Os05g0517200 Trehalose 6-phosphate phosphatase in Oryza sativa [A0A0P0WPQ7]

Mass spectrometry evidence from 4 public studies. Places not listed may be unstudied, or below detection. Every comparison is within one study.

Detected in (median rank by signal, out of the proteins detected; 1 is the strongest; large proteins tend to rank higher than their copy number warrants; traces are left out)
seed	#2100 of 6000 (1 study)
leaf	#2800 of 7500 (3 studies, 2700 to 4100)
shoot (Oryza sativa with Rhizoctonia solani)	#2200 of 4300 (1 study)
shoot	#2300 of 4300 (1 study)